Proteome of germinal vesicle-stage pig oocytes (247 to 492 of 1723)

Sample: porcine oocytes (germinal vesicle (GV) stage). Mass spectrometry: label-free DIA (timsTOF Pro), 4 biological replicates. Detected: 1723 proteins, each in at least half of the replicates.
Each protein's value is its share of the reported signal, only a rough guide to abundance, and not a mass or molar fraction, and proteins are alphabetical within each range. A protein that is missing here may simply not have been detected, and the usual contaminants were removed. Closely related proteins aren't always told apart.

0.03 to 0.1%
Ret finger protein-like 4A (A0A480DKM8)
Ubiquitin-conjugating enzyme E2 N-like (A0A480DLH8)
protein phosphatase methylesterase-1 (A0A480ECQ6)
Tubulin--tyrosine ligase-like protein 12 (A0A480F3F0)
Glycosylphosphatidylinositol anchor attachment 1 protein (A0A480F674)
TBC1 domain family member 10B (A0A480HHS2)
HECT-type E3 ubiquitin transferase (A0A480HPK1)
Cytoplasmic dynein 1 heavy chain 1 (A0A480I0V8)
60S ribosomal protein L27 (A0A480JJD1)
RNA-binding motif protein, X chromosome isoform 1 (A0A480JT36)
Calpain-2 catalytic subunit (A0A480JWG2)
GPI transamidase component PIG-S (A0A480JY68)
Glutamate dehydrogenase (A0A480K0L7)
phosphoglucomutase (alpha-D-glucose-1,6-bisphosphate-dependent) (A0A480K2R3)
AP-3 complex subunit delta-1 isoform 2 (A0A480LQ52)
Coatomer subunit gamma (A0A480M4R9)
Aldo-keto reductase family 1 member A1 (A0A480PFL9)
T-complex protein 1 subunit theta (A0A480PFZ3)
peptidylprolyl isomerase (A0A480QG19)
40S ribosomal protein S12 (A0A480QPE7)
Valacyclovir hydrolase isoform 1 (A0A480QPG8)
Phosphate carrier protein, mitochondrial (A0A480RHT6)
Laminin subunit alpha-3 isoform 2 (A0A480RNK8)
Dolichyl-diphosphooligosaccharide--protein glycosyltransferase subunit 2 (A0A480SN74)
Dehydrogenase/reductase SDR family member 11 (A0A480TTP2)
Aminopeptidase (A0A480TTS7)
Myosin-9 isoform X1 (A0A480TYA2)
Myosin-10 isoform 2 (A0A480UP67)
4a-hydroxytetrahydrobiopterin dehydratase (A0A480V5S2)
Protein disulfide-isomerase A6 (A0A480VJP2)
rRNA adenine N(6)-methyltransferase (A0A480VKC7)
enoyl-CoA hydratase (A0A480VWY5)
NADH dehydrogenase [ubiquinone] 1 beta subcomplex subunit 10 (A0A480W6V1)
6-phosphogluconate dehydrogenase, decarboxylating (A0A480X5G4)
T-complex protein 1 subunit epsilon (A0A480XNV7)
Annexin (A0A480XZU6)
isopentenyl-diphosphate Delta-isomerase (A0A481CVE5)
Phenylalanine--tRNA ligase beta subunit (A0A481D3N9)
GABA type A receptor associated protein like 2 (A0A4X1SVM7)
FBA domain-containing protein (A0A4X1SZ51)
Cytoplasmic FMR1-interacting protein (A0A4X1TIW4)
Receptor for retinol uptake STRA6 (A0A4X1TL42)
Ig-like domain-containing protein (A0A4X1TX68)
TIP120 domain-containing protein (A0A4X1UGN8)
Macrophage migration inhibitory factor (A0A4X1V0N0)
Kinesin-like protein KIF13B (A0A4X1V8N7)
MAGE domain-containing protein (A0A4X1VIS7)
Coatomer subunit alpha (A0A4X1VUA7)
SNAA protein (A0A4X1VVV7)
Glutaredoxin domain-containing protein (A0A8D0INQ4)
Voltage-dependent anion-selective channel protein 3 (A0A8D0K305)
IF rod domain-containing protein (A0A8D0KJ64)
Ribonuclease inhibitor (A0A8D0Q9M5)
E3 ubiquitin-protein ligase RNF114 (A0A8D1P2N6)
Ig-like domain-containing protein (A0A8W4FC15)
Aladin WD repeat nucleoporin (AAAS) [A0A4X1WBK0]
Abhydrolase domain containing 10, depalmitoylase (ABHD10) [A0A287AL53]
Acyl-CoA dehydrogenase family member 8 (ACAD8) [A0A4X1V565]
Medium-chain specific acyl-CoA dehydrogenase, mitochondrial (ACADM) [A0A2C9F350]
Acyl-CoA dehydrogenase, very long chain (ACADVL) [A0A0B8RTA8]
Acetyl-CoA acetyltransferase 1 (ACAT1) [A0A4X1UUQ1]
Acyl-CoA binding domain containing 7 (ACBD7) [A0A286ZJN9]
Acyl-CoA thioesterase 9 (ACOT9) [A0A480V3W7]
Long-chain-fatty-acid--CoA ligase (ACSL1) [A0A0B8S0C6]
Acyl-CoA synthetase long-chain family member 3 (ACSL3) [A0A0B8RZS5]
Long-chain-fatty-acid--CoA ligase (ACSL5) [A0A4X1TBY0]
S-(hydroxymethyl)glutathione dehydrogenase (ADH5) [A0A0K1TQS4]
Adenylosuccinate lyase (ADSL) [A0A8D1B9E4]
Adenosylhomocysteinase (AHCY) [A0A287B4J2]
Axin interactor, dorsalization associated (AIDA) [A0A4X1TLZ0]
Albumin (ALB) [A0A286ZT13]
Aldehyde dehydrogenase, mitochondrial (ALDH2) [A0A287BHY7]
Fructose-bisphosphate aldolase (ALDOC) [A0A286ZWI1]
Alsin Rho guanine nucleotide exchange factor ALS2 (ALS2) [A0A8W4F8I7]
AP-2 complex subunit alpha (AP2A1) [A0A4X1VX70]
Coatomer subunit delta (ARCN1) [A0A287A480]
ADP-ribosylation factor (ARF1) [A0A4X1UMF7]
ATP synthase subunit (ATP5MG) [A0A287A725]
ATP synthase subunit b (ATP5PB) [A0A286ZYM6]
BAF nuclear assembly factor 1 (BANF1) [A0A4X1UGA0]
Basigin (BSG) [A0A0B8RT65]
Calcyclin-binding protein (CACYBP) [A0A4X1UEL0]
Calumenin (CALU) [A0A286ZM82]
ATP-dependent (S)-NAD(P)H-hydrate dehydratase (CARKD) [A0A480KQF0]
Coiled-coil domain containing 6 (CCDC6) [A0A287A1K3]
Cofilin-2 (CFL2) [A0A8D0PG33]
CLPTM1 regulator of GABA type A receptor forward trafficking (CLPTM1) [A0A286ZY44]
Cochlin (COCH) [A0A4X1SZM3]
Collagen beta(1-O)galactosyltransferase 1 (COLGALT1) [A0A287AXP9]
Coatomer subunit beta (COPB1) [A0A8D0YGU6]
COP9 signalosome complex subunit 2 (COPS2) [A0A286ZPI3]
Atypical kinase COQ8A, mitochondrial (COQ8A) [A0A286ZK64]
Cytochrome c oxidase subunit (COX6B) [A0A287A808]
Cytoplasmic polyadenylation element-binding protein 1 (CPEB1) [A0A4X1UHW9]
Carnitine palmitoyltransferase 2 (CPT2) [A0A5G2R8A9]
Ketimine reductase mu-crystallin (CRYM) [A0A4X1V9M3]
Exportin-2 (CSE1L) [A0A0B8RZM8]
Cathepsin D (CTSD) [A0A286ZX26]
Cullin 3 (CUL3) [A0A287A2J9]
DAB2 interacting protein (DAB2IP) [A0A287AFX0]
Dolichyl-diphosphooligosaccharide--protein glycosyltransferase subunit DAD1 (DAD1) [A0A5G2QH37]
Acyl-CoA-binding protein (DBI) [A0A4X1SLV1]
DDB1 and CUL4 associated factor 8 (DCAF8) [A0A287ACI8]
dimethylargininase (DDAH1) [A0A8D0Q8Y6]
DNA damage-binding protein 1 (DDB1) [A0A4X1VLC3]
RNA helicase (DDX39B) [A0A0A1CMU0]
DnaJ heat shock protein family (Hsp40) member A1 (DNAJA1) [A0A4X1UQS4]
DnaJ heat shock protein family (Hsp40) member A3 (DNAJA3) [A0A4X1VMD0]
DnaJ heat shock protein family (Hsp40) member C13 (DNAJC13) [A0A286ZNK9]
dTMP kinase (DTYMK) [A0A287BR54]
Dynein cytoplasmic 1 intermediate chain 2 (DYNC1I2) [A0A286ZTA9]
Eukaryotic translation initiation factor 3 subunit M (EIF3M) [A0A4X1SV49]
Eukaryotic translation initiation factor 4B (EIF4B) [A0A287AT83]
Eukaryotic translation initiation factor 4E (EIF4E) [A0A4X1UC72]
eIF-5a domain-containing protein (EIF5A) [A0A286ZK63]
EMAP like 2 (EML2) [A0A286ZNW1]
Epoxide hydrolase (EPHX1) [A0A2C9F385]
EZH inhibitory protein (EZHIP) [A0A286ZLQ5]
Filamin B (FLNB) [A0A286ZPG4]
Elongation factor G, mitochondrial (GFM1) [A0A287AM95]
Lactoylglutathione lyase (GLO1) [A0A0B8RTN5]
GMP synthase (glutamine-hydrolyzing) (GMPS) [A0A286ZY37]
Gelsolin (GSN) [A0A286ZIC1]
Very-long-chain (3R)-3-hydroxyacyl-CoA dehydratase (HACD3) [A0A4X1TH57]
Heterogeneous nuclear ribonucleoproteins A2/B1 (HNRNPA2B1) [A0A286ZI52]
Heterogeneous nuclear ribonucleoprotein K (HNRNPK) [A0A287B646]
Haptoglobin (HP) [A0A2C9F356]
Hydroxysteroid 17-beta dehydrogenase 4 (HSD17B4) [A0A287AMG9]
10 kDa heat shock protein, mitochondrial (HSPE1) [A0A5G2R8I0]
isoleucine--tRNA ligase (IARS2) [A0A0B8RZH4]
Immunoglobulin binding protein 1 (IGBP1) [A0A4X1VXZ5]
Integrin beta (ITGB1) [A0A480ITD5]
Inositol 1,4,5-trisphosphate receptor (ITPR1) [A0A286ZUQ1]
Importin subunit alpha (KPNA6) [A0A287AEI6]
L-lactate dehydrogenase (LDHA) [A0A286ZNX3]
Galectin (LGALS1) [A0A286ZRI5]
RNA helicase (LGP2) [A0A2S1PVW1]
NADH-cytochrome b5 reductase (LOC100524254) [A0A4X1VY68]
ATPase family AAA domain-containing protein 3 (LOC100525876) [A0A4X1W398]
SLC35A4 upstream open reading frame protein (LOC102167522) [A0A4X1SGA1]
LSM family member 14B (LSM14B) [A0A287BAU6]
Myristoylated alanine rich protein kinase C substrate (MARCKS) [A0A287BRL8]
Calcium uniporter protein (MCU) [A0A286ZJJ4]
Malate dehydrogenase (MDH2) [A0A480KJB8]
Malic enzyme (ME1) [A0A286ZRG9]
Lactadherin (MFGE8) [A0A286ZY29]
Mitochondrial carrier homolog 1 (MTCH1) [A0A4X1SRP9]
C-1-tetrahydrofolate synthase, cytoplasmic (MTHFD1) [A0A4X1UGR4]
methenyltetrahydrofolate cyclohydrolase (MTHFD2) [A0A4X1W6D1]
Asparaginyl-tRNA synthetase 2, mitochondrial (NARS2) [A0A287B5L7]
Nicalin (NCLN) [A0A481CWD2]
NADH dehydrogenase [ubiquinone] 1 beta subcomplex subunit 5, mitochondrial (NDUFB5) [A0A4X1V496]
NADH dehydrogenase [ubiquinone] 1 subunit C2 (NDUFC2) [A0A480JRW3]
NADH-ubiquinone oxidoreductase 75 kDa subunit, mitochondrial (NDUFS1) [A0A287ARY3]
NADH dehydrogenase [ubiquinone] iron-sulfur protein 3, mitochondrial (NDUFS3) [A0A286ZNN4]
Nectin cell adhesion molecule 2 (NECTIN2) [A0A4X1W1F9]
Nipsnap homolog 3A (NIPSNAP3A) [A0A287AYP1]
proton-translocating NAD(P)(+) transhydrogenase (NNT) [A0A287AQG1]
NSFL1 cofactor p47 (NSFL1C) [A0A4X1SK04]
ADP-sugar pyrophosphatase isoform 1 (NUDT5) [A0A480XE17]
Dynamin-like 120 kDa protein, mitochondrial (OPA1) [A0A286ZLB3]
proline--tRNA ligase (PARS2) [A0A287BDI0]
Prenylcysteine oxidase 1 (PCYOX1) [A0A0B8S035]
Programmed cell death 6 interacting protein (PDCD6IP) [A0A287A5B4]
Pyridoxal phosphatase (PDXP) [A0A287AZ54]
ATP-dependent 6-phosphofructokinase (PFKM) [A0A286ZIJ9]
6-phosphogluconolactonase (PGLS) [A0A287APK0]
Phosphoglucomutase 2 like 1 (PGM2L1) [A0A286ZWR7]
Progesterone receptor membrane component 2 (PGRMC2) [A0A4X1VAM0]
Prohibitin (PHB) [A0A0B8RZA3]
Phosphatidylinositol 4-kinase type 2 (PI4K2A) [A0A4X1U7Y0]
Phosphatidylinositol glycan anchor biosynthesis class T (PIGT) [A0A4X1TU37]
Perilipin-3 (PLIN3) [A0A286ZIN9]
Mitochondrial-processing peptidase subunit beta (PMPCB) [A0A480T8S4]
PARN like, ribonuclease domain containing 1 (PNLDC1) [A0A4X1VVB4]
Purine nucleoside phosphorylase (PNP) [A0A287A2Y1]
DNA polymerase delta interacting protein 2 (POLDIP2) [A0A4X1TRJ1]
Peptidylprolyl isomerase D (PPID) [A0A4X1TWD1]
Serine/threonine-protein phosphatase (PPP1CA) [A0A286ZL42]
Protein phosphatase 4 regulatory subunit 4 (PPP4R4) [A0A287AQ47]
Peroxiredoxin-1 (PRDX1) [A0A286ZND5]
Peroxiredoxin-5 (PRDX5) [A0A4X1V8R7]
Glucosidase 2 subunit beta (PRKCSH) [A0A287B9A6]
Proteasome subunit alpha type (PSMA1) [A0A5G2QI19]
Proteasome subunit beta (PSMB2) [A0A0B8RVK4]
26S proteasome regulatory subunit 7 (PSMC2) [A0A287BR45]
26S proteasome non-ATPase regulatory subunit 1 (PSMD1) [A0A0B8RTB9]
Proteasome activator complex subunit 1 (PSME1) [A0A480F3K2]
Prostaglandin reductase 2 (PTGR2) [A0A480YV73]
glutamine--tRNA ligase (QARS1) [A0A4X1SZ04]
Ras-related protein Rab-10 (RAB10) [A0A4X1TSZ3]
RAB11B, member RAS oncogene family (RAB11B) [A0A4X1VNZ3]
RAB2A, member RAS oncogene family (RAB2A) [A0A0B8RSC2]
RAB2B, member RAS oncogene family (RAB2B) [A0A4X1UYK3]
small monomeric GTPase (RALA) [A0A4X1UH51]
Arginine--tRNA ligase, cytoplasmic (RARS1) [A0A4X1U740]
RB binding protein 4, chromatin remodeling factor (RBBP4) [A0A287AM30]
Retinol dehydrogenase 13 (All-trans/9-cis) (RDH13) [A0A0B8RZ76]
Regulator of MON1-CCZ1 (RMC1) [A0A287A4H7]
60S ribosomal protein L3 (RPL3) [A0A287B5V1]
60S ribosomal protein L4 (RPL4) [A0A0B8RT95]
60S ribosomal protein L5 (RPL5) [A0A287ASD0]
Ribosomal protein L7 (RPL7) [A0A287A8T0]
60S acidic ribosomal protein P0 (RPLP0) [A0A8D0U6T9]
40S ribosomal protein S19 (RPS19) [A0A286ZX70]
40S ribosomal protein S20 (RPS20) [A0A287BQP4]
40S ribosomal protein S4 (RPS4X) [A0A287B771]
Ribosomal protein S6 kinase (RPS6KA1) [A0A286ZNG1]
40S ribosomal protein SA (RPSA) [A0A287B2M3]
Ras-related GTP-binding protein (RRAGC) [A0A4X1VVK4]
RNA 3'-terminal-phosphate cyclase (ATP) (RTCA) [A0A4X1TNA5]
Saccharopine dehydrogenase (putative) (SCCPDH) [A0A4X1T664]
Succinate dehydrogenase cytochrome b560 subunit, mitochondrial (SDHC) [A0A4X1VKF3]
SEC31 homolog A, COPII coat complex component (SEC31A) [A0A287AJF0]
Sideroflexin 4 (SFXN4) [A0A286ZKL2]
Sphingosine-1-phosphate lyase 1 (SGPL1) [A0A287ARS0]
S-phase kinase-associated protein 1 (SKP1) [A0A287ARU4]
Mitochondrial 2-oxoglutarate/malate carrier protein (SLC25A11) [A0A0B8RT73]
ADP/ATP translocase (SLC25A4) [A0A286ZIE8]
Mothers against decapentaplegic homolog (SMAD2) [A0A0B8RVH5]
Sorting nexin 12 (SNX12) [A0A4X1VYL8]
Serine palmitoyltransferase long chain base subunit 1 (SPTLC1) [A0A4X1SDS2]
Serine/arginine-rich splicing factor 1 (SRSF1) [A0A287BMV2]
Staufen double-stranded RNA binding protein 1 (STAU1) [A0A286ZP24]
dolichyl-diphosphooligosaccharide--protein glycotransferase (STT3B) [A0A287B1D4]
Succinate--CoA ligase (SUCLG1) [A0A287B574]
SGT1 homolog, MIS12 kinetochore complex assembly cochaperone (SUGT1) [A0A286ZQC1]
Sad1 and UNC84 domain containing 2 (SUN2) [A0A286ZN31]
Synaptotagmin binding cytoplasmic RNA interacting protein (SYNCRIP) [A0A287AQG4]
Transgelin (TAGLN2) [A0A287AK21]
T cell leukemia/lymphoma 1B (TCL1B) [A0A4X1SDB8]
T-complex protein 1 subunit alpha (TCP1) [A0A8D1DJI5]
Transmembrane 9 superfamily member (TM9SF2) [A0A287BF25]
Transmembrane 9 superfamily member (TM9SF3) [A0A286ZZW4]
Transmembrane protein 97 (TMEM97) [A0A4X1TRK5]
Tropomyosin alpha-4 chain (TPM4) [A0A4X1UZ83]
Translationally-controlled tumor protein (TPT1) [A0A287B4E6]
Translin (TSN) [A0A286ZHZ3]
Twinfilin actin binding protein 1 (TWF1) [A0A4X1TXZ7]
E1 ubiquitin-activating enzyme (UBA1) [A0A0B8RZ10]
Ubiquitin family domain containing 1 (UBFD1) [A0A286ZV33]
Complex III subunit 9 (UQCR10) [A0A4X1VD08]
Ubiquitin carboxyl-terminal hydrolase 7 (USP7) [A0A4X1VKR2]
Vesicle amine transport 1 (VAT1) [A0A8D0YLH0]
Vacuolar protein sorting-associated protein 29 (VPS29) [A0A287B6U5]
Tyrosine 3-monooxygenase/tryptophan 5-monooxygenase activation protein zeta (YWHAZ) [A0A287A0Q6]